Mus musculus Ccdc92 (Coiled-coil domain-containing protein 92) [Q8VDN4]

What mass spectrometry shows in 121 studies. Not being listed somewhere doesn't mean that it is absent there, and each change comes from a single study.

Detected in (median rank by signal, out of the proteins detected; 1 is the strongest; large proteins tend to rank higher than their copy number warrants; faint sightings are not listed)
cerebellum: no. 1300 of 5700 (8 studies, middle half 1200 to 1500)
dorsal root ganglion: no. 1800 of 7900 (3 studies, 1500 to 2500)
spinal cord: no. 1500 of 3400 (4 studies, 1100 to 2000)
hypothalamus: no. 2300 of 6200 (4 studies, 840 to 3500)
midbrain: no. 2200 of 5100 (1 study)
striatum: no. 2500 of 6500 (5 studies, 2100 to 5200)
thalamus: no. 2900 of 8800 (1 study)
pancreatic islets: no. 2800 of 8500 (2 studies, 2300 to 3400)
Purkinje cells: no. 1600 of 2600 (1 study)
round spermatids: no. 2600 of 7000 (1 study)
primary neurons: no. 3100 of 9200 (1 study)
frontal cortex: no. 2400 of 5400 (2 studies, 2200 to 2600)
sciatic nerve: no. 2600 of 6400 (5 studies, 2000 to 3300)
dentate gyrus: no. 2300 of 4700 (1 study)
corpus callosum: no. 2500 of 5100 (2 studies, 2100 to 2900)
cerebral cortex: no. 2900 of 6600 (9 studies, middle half 2700 to 3100)
brain: no. 2800 of 6000 (25 studies, middle half 2400 to 3300)
peripheral nerve: no. 2000 of 2900 (1 study)
testis: no. 3800 of 9500 (2 studies, 2400 to 5200)
hippocampus: no. 2900 of 5300 (21 studies, middle half 2500 to 3200)
brainstem: no. 2900 of 5000 (2 studies, 2000 to 3800)
glomeruli: no. 4100 of 9700 (1 study)
retina: no. 3100 of 5400 (6 studies, 2200 to 4800)
cortex: no. 2700 of 4200 (1 study)
hippocampal neurons: no. 3700 of 7300 (2 studies, 3400 to 3900)
spermatocytes: no. 3600 of 7000 (1 study)
mini-oocytes: no. 3400 of 6000 (1 study)
prefrontal cortex: no. 3500 of 6200 (3 studies, 3400 to 3900)
nucleus accumbens: no. 3300 of 5400 (1 study)
spermatogonia: no. 3600 of 5900 (2 studies, 3100 to 4100)
Hepa 1-6 cells: no. 4200 of 7800 (1 study)
neuroblastoma tumor: no. 4800 of 8200 (2 studies, 3600 to 5900)
kidney: no. 5400 of 11000 (1 study)
Neuro-2a cells: no. 4500 of 7200 (2 studies, 4400 to 4700)
liver: no. 5500 of 11000 (1 study)
MIN6 cells: no. 5100 of 8300 (1 study)
lung fibroblasts: no. 4700 of 7100 (1 study)

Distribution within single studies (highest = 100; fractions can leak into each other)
cerebellum 100, cerebral cortex 46, hippocampus 44
brain 100, kidney 32, liver 30
brain 100, lung 23
dorsal root ganglion 100, dorsal spinal cord 99, sciatic nerve 46
cerebellum 100, tectum 64, frontal cortex 48, striatum 47, down to hippocampus 44

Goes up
4 weeks vs 1 week of age, in brain of C57BL/6J mice: 2.3x (n=9)
4F mini-oocytes (day 21) vs in vivo fully grown oocytes, in oocyte-like cells (mini-oocytes) induced in culture from mouse embryonic stem cells vs fully grown oocytes collected from ovaries of mice: 1.6x (n=3)
postnatal day 5 vs day 2, in oocytes isolated from mouse ovaries: 5.9x (n=6)
spared nerve injury vs sham surgery, 7 days after, in sciatic nerve of 12-week-old female mice: 1.7x (n=6)
spared nerve injury vs sham surgery, 7 days after, in sciatic nerve of 4-week-old male mice: 1.8x (n=6)

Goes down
CD3/CD28 activation for 24 h vs non-stimulated, empty vector, in primary CD4+ T cells from mice transduced with an empty vector: 1.6x (n=4)
CD3/CD28 activation for 48 h vs non-stimulated, empty vector, in primary CD4+ T cells from mice transduced with an empty vector: 1.6x (n=4)
CD3/CD28 stimulation for 48 h vs not stimulated, Foxk1 knockout, in CD8+ T cells from wild-type mice: 1.9x (n=4)
CYLD-deficient vs wild-type, day 3 of reprogramming, in mouse embryonic fibroblasts and early iPSC colonies during reprogramming with Yamanaka factors: 1.9x (n=3)
CYLD-deficient vs wild-type, day 4 of reprogramming, in mouse embryonic fibroblasts and early iPSC colonies during reprogramming with Yamanaka factors: 1.8x (n=3)
Ndufs4 knockout vs non-targeting control, in allograft tumors of mouse melanoma cells grown in C57BL/6 mice: 1.3x (n=4)
postnatal day 10 vs day 5, in oocytes isolated from mouse ovaries: 2.6x (n=6)
Stra8-Cre Rnu11 (U11 snRNA) knockout vs control, in testes of postnatal day 14 mice: 1.7x (n=3)

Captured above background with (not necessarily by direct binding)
Advillin-Cre TurboID vs Cre-negative control, both given biotin water, in streptavidin pull-downs from L3-L5 dorsal root ganglia of adult mice fed biotin water: quantified only in TurboID neurons (n=8)
BIN1 isoform 1-TurboID vs cytosolic TurboID proximity labeling, in streptavidin pull-downs of TurboID-biotinylated proteins from mouse N2a neuroblastoma cells stably expressing TurboID, labelled with 50 µM biotin for 30 min: 3.6x (n=3)

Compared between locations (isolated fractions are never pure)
cerebellum vs frontal cortex, in Mus musculus: 2x higher (n=8)
kidney vs brain, in Mus musculus: 3.2x lower (n=2)
kidney vs liver, ZT10, in Mus musculus nuclear extract: quantified only in Kidney ZT10 (n=3)
liver vs brain, in Mus musculus: 3.3x lower (n=2)

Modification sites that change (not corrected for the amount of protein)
S194 phosphorylation (Q8VDN4): day 3 vs day 1 after plating, Erk1 R84H, in mouse NIH3T3 cell clones stably expressing human Erk1: 5.2x higher (n=3)
S261 phosphorylation (Q8VDN4): pilocarpine-induced status epilepticus vs mock treatment, both 4 h after, diazepam given to both, in hippocampus of adult male C57BL/6N mice: 1.4x lower (n=4)
S308 phosphorylation (Q8VDN4): norepinephrine (30 min) vs untreated, in isolated pancreatic islets of mice: 1.5x lower (n=3)